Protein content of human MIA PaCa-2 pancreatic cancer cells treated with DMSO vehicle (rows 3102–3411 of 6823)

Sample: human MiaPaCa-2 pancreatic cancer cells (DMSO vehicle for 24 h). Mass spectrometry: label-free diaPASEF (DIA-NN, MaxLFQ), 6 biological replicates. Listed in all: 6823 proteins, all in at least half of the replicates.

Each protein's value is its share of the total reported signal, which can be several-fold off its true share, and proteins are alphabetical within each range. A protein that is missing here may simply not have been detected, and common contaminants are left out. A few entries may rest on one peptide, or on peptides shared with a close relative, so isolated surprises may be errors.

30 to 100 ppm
AAGAB (Alpha- and gamma-adaptin-binding protein p34); AARSD1 (Alanyl-tRNA editing protein Aarsd1); ABI2 (Abl interactor 2); ACADS (Short-chain specific acyl-CoA dehydrogenase, mitochondrial); ACP2 (Lysosomal acid phosphatase); ACSF2 (Medium-chain acyl-CoA ligase ACSF2, mitochondrial); ADPGK (ADP-dependent glucokinase); AFDN (Afadin); AGPAT1 (1-acyl-sn-glycerol-3-phosphate acyltransferase alpha); AK3 (GTP:AMP phosphotransferase AK3, mitochondrial); AKAP8 (A-kinase anchor protein 8); ALDH5A1 (Succinate-semialdehyde dehydrogenase, mitochondrial); ALG5 (Dolichyl-phosphate beta-glucosyltransferase); ANAPC5 (Anaphase-promoting complex subunit 5); ANKHD1 (Ankyrin repeat and KH domain-containing protein 1); ANLN (Anillin); ANO10 (Anoctamin-10); APH1A (Gamma-secretase subunit APH-1A); APOL2 (Apolipoprotein L2); APPL1 (DCC-interacting protein 13-alpha); ARAP1 (Arf-GAP with Rho-GAP domain, ANK repeat and PH domain-containing protein 1); ARFGAP3 (ADP-ribosylation factor GTPase-activating protein 3); ARHGAP12 (Rho GTPase-activating protein 12).
ARHGAP17 (Rho GTPase-activating protein 17); ARHGAP5 (Rho GTPase-activating protein 5); ARL2BP (ADP-ribosylation factor-like protein 2-binding protein); ASAH1 (Acid ceramidase); ASCC2 (Activating signal cointegrator 1 complex subunit 2); ASH2L (Set1/Ash2 histone methyltransferase complex subunit ASH2); ASPH (Aspartyl/asparaginyl beta-hydroxylase); ATF7IP (Activating transcription factor 7-interacting protein 1); ATG5 (Autophagy protein 5); ATG7 (Ubiquitin-like modifier-activating enzyme ATG7); ATP6V1D (V-type proton ATPase subunit D); ATPAF1 (ATP synthase mitochondrial F1 complex assembly factor 1); ATRX (Transcriptional regulator ATRX); ATXN10 (Ataxin-10); ATXN2 (Ataxin-2); BABAM1 (BRISC and BRCA1-A complex member 1); BCAR3 (Breast cancer anti-estrogen resistance protein 3); BCKDK (Branched-chain alpha-ketoacid dehydrogenase kinase); BECN1 (Beclin-1); BRCC3 (Lys-63-specific deubiquitinase BRCC36); BTAF1 (TATA-binding protein-associated factor 172); C2orf49 (Ashwin); C8orf33 (UPF0488 protein C8orf33).
C9orf78 (Splicing factor C9orf78); CAB39L/CAB39 (Calcium-binding protein 39-like); CAMK2G (Calcium/calmodulin-dependent protein kinase type II subunit gamma); CAMLG (Guided entry of tail-anchored proteins factor CAMLG); CARD19 (Caspase recruitment domain-containing protein 19); CASK (Peripheral plasma membrane protein CASK); CAT (Catalase); CAV2 (Caveolin-2); CBL (E3 ubiquitin-protein ligase CBL); CCDC25 (Coiled-coil domain-containing protein 25); CCDC71 (Coiled-coil domain-containing protein 71); CCPG1 (Cell cycle progression protein 1); CCS (Copper chaperone for superoxide dismutase); CD109 (CD109 antigen); CENPC (Centromere protein C); CHAC2 (Glutathione-specific gamma-glutamylcyclotransferase 2); CIP2A (Protein CIP2A); CLIP2 (CAP-Gly domain-containing linker protein 2); COPS7A (COP9 signalosome complex subunit 7a); COX7A2 (Cytochrome c oxidase subunit 7A2, mitochondrial); CPSF4 (Cleavage and polyadenylation specificity factor subunit 4); CTNNAL1 (Alpha-catulin); CTU1 (Cytoplasmic tRNA 2-thiolation protein 1).
CWC27 (Spliceosome-associated protein CWC27 homolog); CWF19L1 (CWF19-like protein 1); DAGLB (Diacylglycerol lipase-beta); DBR1 (Lariat debranching enzyme); DCTN4 (Dynactin subunit 4); DERPC (Decreased expression in renal and prostate cancer protein); DHRS11 (Dehydrogenase/reductase SDR family member 11); DHX16 (Pre-mRNA-splicing factor ATP-dependent RNA helicase DHX16); DIABLO (Diablo IAP-binding mitochondrial protein); DIP2B (Disco-interacting protein 2 homolog B); DIS3L2 (DIS3-like exonuclease 2); DSG2 (Desmoglein-2); DSTYK (Dual serine/threonine and tyrosine protein kinase); DUS2 (tRNA-dihydrouridine(20) synthase [NAD(P)+]-like); DUS3L (tRNA-dihydrouridine(47) synthase [NAD(P)(+)]-like); EDIL3 (EGF-like repeat and discoidin I-like domain-containing protein 3); EED (Polycomb protein EED); EEFSEC (Selenocysteine-specific elongation factor); EHD2 (EH domain-containing protein 2); EIF4E2 (Eukaryotic translation initiation factor 4E type 2); EIPR1 (EARP and GARP complex-interacting protein 1); EMC4 (ER membrane protein complex subunit 4); ENY2 (Transcription and mRNA export factor ENY2).
EPB41 (Protein 4.1); EREG (Proepiregulin); ERLEC1 (Endoplasmic reticulum lectin 1); EXOC2 (Exocyst complex component 2); FAH (Fumarylacetoacetase); FAM114A2 (Protein FAM114A2); FAM210A (Protein FAM210A); FAM98A (Protein FAM98A); FTSJ1 (tRNA (cytidine(32)/guanosine(34)-2'-O)-methyltransferase); FXR2 (RNA-binding protein FXR2); GALNT1 (Polypeptide N-acetylgalactosaminyltransferase 1); GATAD2B (Transcriptional repressor p66-beta); GFM2 (Ribosome-releasing factor 2, mitochondrial); GLTP (Glycolipid transfer protein); GLYR1 (Cytokine-like nuclear factor N-PAC); GNA15 (Guanine nucleotide-binding protein subunit alpha-15); GNL1 (Guanine nucleotide-binding protein-like 1); GOLGA5 (Golgin subfamily A member 5); GRIPAP1 (GRIP1-associated protein 1); GRPEL2 (GrpE protein homolog 2, mitochondrial); GTF2E1 (General transcription factor IIE subunit 1); GTF2H4 (General transcription factor IIH subunit 4); GTF3C4 (General transcription factor 3C polypeptide 4).
GTPBP3 (5-taurinomethyluridine-[tRNA] synthase subunit GTPB3, mitochondrial); GUSB (Beta-glucuronidase); HDHD2 (Haloacid dehalogenase-like hydrolase domain-containing protein 2); HERC4 (Probable E3 ubiquitin-protein ligase HERC4); HMGN2 (Non-histone chromosomal protein HMG-17); HOOK3 (Protein Hook homolog 3); HPS6 (BLOC-2 complex member HPS6); HSD17B7 (3-keto-steroid reductase/17-beta-hydroxysteroid dehydrogenase 7); IFRD2 (Interferon-related developmental regulator 2); IFT27 (Intraflagellar transport protein 27 homolog); IL18R1 (Interleukin-18 receptor 1); INTS11 (Integrator complex subunit 11); INTS6 (Integrator complex subunit 6); INTS7 (Integrator complex subunit 7); ISCA1 (Iron-sulfur cluster assembly 1 homolog, mitochondrial); KCT2 (Keratinocyte-associated transmembrane protein 2); LACTB (Serine beta-lactamase-like protein LACTB, mitochondrial); LAPTM5 (Lysosomal-associated transmembrane protein 5); LDLR (Low-density lipoprotein receptor); LIMS1 (LIM and senescent cell antigen-like-containing domain protein 1); LRP10 (Low-density lipoprotein receptor-related protein 10); LRPAP1 (Alpha-2-macroglobulin receptor-associated protein); LRRFIP2 (Leucine-rich repeat flightless-interacting protein 2).
LYPLA2 (Acyl-protein thioesterase 2); LYRM7 (Complex III assembly factor LYRM7); MACROH2A2 (Core histone macro-H2A.2); MAD1L1 (Mitotic spindle assembly checkpoint protein MAD1); MAP2K3/MAP2K6 (Dual specificity mitogen-activated protein kinase kinase 3); MAPK14 (Mitogen-activated protein kinase 14); MARK2 (Serine/threonine-protein kinase MARK2); MARS2 (Methionine--tRNA ligase, mitochondrial); MCAT (Malonyl-CoA-acyl carrier protein transacylase, mitochondrial); MEAF6 (Chromatin modification-related protein MEAF6); MED17 (Mediator of RNA polymerase II transcription subunit 17); MICAL3 ([F-actin]-monooxygenase MICAL3); MINPP1 (Multiple inositol polyphosphate phosphatase 1); MIPEP (Mitochondrial intermediate peptidase); MMGT1 (ER membrane protein complex subunit 5); MORC3 (MORC family CW-type zinc finger protein 3); MORF4L2/MORF4L1 (Mortality factor 4-like protein 2); MPHOSPH6 (M-phase phosphoprotein 6); MPI (Mannose-6-phosphate isomerase); MRPL35 (Large ribosomal subunit protein bL35m); MRPS30 (Large ribosomal subunit protein mL65); MSTO1 (Protein misato homolog 1); MT-ND5 (NADH-ubiquinone oxidoreductase chain 5).
MTARC2 (Mitochondrial amidoxime reducing component 2); MTCL1 (Microtubule cross-linking factor 1); MVK (Mevalonate kinase); MYEF2 (Myelin expression factor 2); MYO1B (Unconventional myosin-Ib); N4BP2L2 (NEDD4-binding protein 2-like 2); NAPG (Gamma-soluble NSF attachment protein); NCAPD2 (Condensin complex subunit 1); NCAPG (Condensin complex subunit 3); NCOA7 (Nuclear receptor coactivator 7); NDRG1 (Protein NDRG1); NDRG2 (Protein NDRG2); NELFB (Negative elongation factor B); NF1 (Neurofibromin); NFIC (Nuclear factor 1 C-type); NHERF2 (Na(+)/H(+) exchange regulatory cofactor NHE-RF2); NIT1 (Deaminated glutathione amidase); NMNAT1 (Nicotinamide/nicotinic acid mononucleotide adenylyltransferase 1); NMT2/NMT1 (Glycylpeptide N-tetradecanoyltransferase 2); NRM (Nurim); NT5DC3 (5'-nucleotidase domain-containing protein 3); NUDT16 (U8 snoRNA-decapping enzyme); NUFIP2 (FMR1-interacting protein NUFIP2).
NUP35 (Nucleoporin NUP35); NUP58 (Nucleoporin p58/p45); OPA3 (Optic atrophy 3 protein); ORC2 (Origin recognition complex subunit 2); ORC3 (Origin recognition complex subunit 3); PAAF1 (Proteasomal ATPase-associated factor 1); PANK4 (4'-phosphopantetheine phosphatase); PAPSS1 (Bifunctional 3'-phosphoadenosine 5'-phosphosulfate synthase 1); PARL (Presenilin-associated rhomboid-like protein, mitochondrial); PATL1 (Protein PAT1 homolog 1); PBK (Lymphokine-activated killer T-cell-originated protein kinase); PDXDC1 (Pyridoxal-dependent decarboxylase domain-containing protein 1); PEX11B (Peroxisomal membrane protein 11B); PEX3 (Peroxisomal biogenesis factor 3); PHPT1 (14 kDa phosphohistidine phosphatase); PIK3R4 (Phosphoinositide 3-kinase regulatory subunit 4); PIP4K2B (Phosphatidylinositol 5-phosphate 4-kinase type-2 beta); PLBD1 (Phospholipase B-like 1); PLCG2 (1-phosphatidylinositol 4,5-bisphosphate phosphodiesterase gamma-2); POLR2G (DNA-directed RNA polymerase II subunit RPB7); POP4 (Ribonuclease P protein subunit p29); PPIC (Peptidyl-prolyl cis-trans isomerase C); PPP1R18 (Phostensin).
PPP1R9B (Neurabin-2); PPP2R5E (Serine/threonine-protein phosphatase 2A 56 kDa regulatory subunit epsilon isoform); PRKCI (Protein kinase C iota type); PRPF38B (Pre-mRNA-splicing factor 38B); PRPF39 (Pre-mRNA-processing factor 39); PSD3 (PH and SEC7 domain-containing protein 3); PTPN2 (Tyrosine-protein phosphatase non-receptor type 2); RAB22A (Ras-related protein Rab-22A); RAB4A (Ras-related protein Rab-4A); RABIF (Guanine nucleotide exchange factor MSS4); RABL3 (Rab-like protein 3); RACGAP1 (Rac GTPase-activating protein 1); RAD21 (Double-strand-break repair protein rad21 homolog); RAF1/ARAF/BRAF (RAF proto-oncogene serine/threonine-protein kinase); RBBP5 (Retinoblastoma-binding protein 5); RBBP6 (E3 ubiquitin-protein ligase RBBP6); RBM12B (RNA-binding protein 12B); RCOR3/RCOR1 (REST corepressor 3); RDH13 (Retinol dehydrogenase 13); RHOT2 (Mitochondrial Rho GTPase 2); RIC8A (Chaperone Ric-8A); RIF1 (Telomere-associated protein RIF1); RIOX1 (Ribosomal oxygenase 1).
RMDN1 (Regulator of microtubule dynamics protein 1); ROCK2 (Rho-associated protein kinase 2); RPP25L (Ribonuclease P protein subunit p25-like protein); RPP40 (Ribonuclease P protein subunit p40); RRP36 (Ribosomal RNA processing protein 36 homolog); RSF1 (Remodeling and spacing factor 1); S100A13 (Protein S100-A13); SCLY (Selenocysteine lyase); SCRIB (Protein scribble homolog); SCYL2 (SCY1-like protein 2); SDF2 (Stromal cell-derived factor 2); SDF4 (45 kDa calcium-binding protein); SEC11C (Signal peptidase complex catalytic subunit SEC11C); SEC22A (Vesicle-trafficking protein SEC22a); SERPINA3 (Alpha-1-antichymotrypsin); SETX (Probable helicase senataxin); SFSWAP (Splicing factor, suppressor of white-apricot homolog); SGPP1 (Sphingosine-1-phosphate phosphatase 1); SIN3A (Paired amphipathic helix protein Sin3a); SLC12A2 (Solute carrier family 12 member 2); SLC1A4 (Neutral amino acid transporter A); SLC25A15 (Mitochondrial ornithine transporter 1); SLC35A1 (CMP-sialic acid transporter).
SLC35F2 (Solute carrier family 35 member F2); SLC39A3 (Zinc transporter ZIP3); SLC4A7 (Sodium bicarbonate cotransporter 3); SMAP (Small acidic protein); SMDT1 (Essential MCU regulator, mitochondrial); SNRNP27 (U4/U6.U5 small nuclear ribonucleoprotein 27 kDa protein); SPG21 (Maspardin); SQLE (Squalene monooxygenase); STARD3NL (STARD3 N-terminal-like protein); STK4 (Serine/threonine-protein kinase 4); STX5 (Syntaxin-5); SUPT6H (Transcription elongation factor SPT6); TAB1 (TGF-beta-activated kinase 1 and MAP3K7-binding protein 1); TBC1D13 (TBC1 domain family member 13); TBC1D2 (TBC1 domain family member 2A); TBK1 (Serine/threonine-protein kinase TBK1); TFB1M (Dimethyladenosine transferase 1, mitochondrial); TIMM22 (Mitochondrial import inner membrane translocase subunit Tim22); TIMM29 (Mitochondrial import inner membrane translocase subunit Tim29); TKFC (Triokinase/FMN cyclase); TMED3 (Transmembrane emp24 domain-containing protein 3); TMEM177 (Transmembrane protein 177); TMEM192 (Transmembrane protein 192).
TMSB10 (Thymosin beta-10); TPD52 (Tumor protein D52); TRAPPC4 (Trafficking protein particle complex subunit 4); TRMT112 (Multifunctional methyltransferase subunit TRM112-like protein); TSC2 (Tuberin); UAP1L1 (UDP-N-acetylhexosamine pyrophosphorylase-like protein 1); UBAP1 (Ubiquitin-associated protein 1); UBE2E3/UBE2E2 (Ubiquitin-conjugating enzyme E2 E3); UBE2H (Ubiquitin-conjugating enzyme E2 H); UBE3A (Ubiquitin-protein ligase E3A); UBE4B (Ubiquitin conjugation factor E4 B); UBR2 (E3 ubiquitin-protein ligase UBR2); UBTD1 (Ubiquitin domain-containing protein 1); UBXN4 (UBX domain-containing protein 4); UCK2 (Uridine-cytidine kinase 2); UNC119B/UNC119 (Protein unc-119 homolog B); USE1 (Vesicle transport protein USE1); USP19 (Ubiquitin carboxyl-terminal hydrolase 19); VPS33B (Vacuolar protein sorting-associated protein 33B); VPS36 (Vacuolar protein-sorting-associated protein 36); WASH6P (WAS protein family homolog 6); WASHC2A/WASHC2C (WASH complex subunit 2A); WDR33 (pre-mRNA 3' end processing protein WDR33).
WDR44 (WD repeat-containing protein 44); WIPF2 (WAS/WASL-interacting protein family member 2); XAB2 (Pre-mRNA-splicing factor SYF1); XIAP (E3 ubiquitin-protein ligase XIAP); XRCC4 (DNA repair protein XRCC4); YAP1 (Transcriptional coactivator YAP1); YRDC (Threonylcarbamoyl-AMP synthase); ZC3H7A (Zinc finger CCCH domain-containing protein 7A); ZFYVE16 (Zinc finger FYVE domain-containing protein 16); ZNF512 (Zinc finger protein 512); ZNF598 (E3 ubiquitin-protein ligase ZNF598).